# small monomeric GTPase (RAB11B) in Macaca mulatta

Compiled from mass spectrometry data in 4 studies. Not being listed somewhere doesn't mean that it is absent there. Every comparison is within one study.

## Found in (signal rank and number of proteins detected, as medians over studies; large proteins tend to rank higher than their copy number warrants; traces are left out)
- pituitary gland; rank 310 of 7200 (1 study)
- stomach; rank 320 of 6600 (1 study)
- duodenum; rank 340 of 5900 (1 study)
- superior temporal gyrus; rank 350 of 6000 (1 study)
- frontal pole; rank 370 of 6000 (1 study)
- hypothalamus; rank 400 of 6100 (1 study)
- femoral vein; rank 300 of 3300 (1 study)
- fallopian tube; rank 430 of 6400 (1 study)
- pancreas; rank 410 of 5300 (1 study)
- thymus; rank 480 of 6800 (1 study)
- femoral artery; rank 360 of 3500 (1 study)
- thyroid gland; rank 430 of 5000 (1 study)
- uterus; rank 430 of 4800 (1 study)
- carotid artery; rank 520 of 4500 (1 study)
- entorhinal cortex; rank 280 of 1300 (1 study)
- ovary; rank 540 of 4400 (1 study)
- primary visual cortex; rank 310 of 1200 (1 study)
- seminal plasma; rank 440 of 1600 (1 study)
- liver; rank 780 of 4900 (1 study)
- dorsolateral prefrontal cortex; rank 390 of 1100 (1 study)
- heart; rank 760 of 3300 (1 study)

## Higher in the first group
- lens nucleus of female rhesus macaques; water-insoluble vs water-soluble fraction, young: 3.2× (n=4)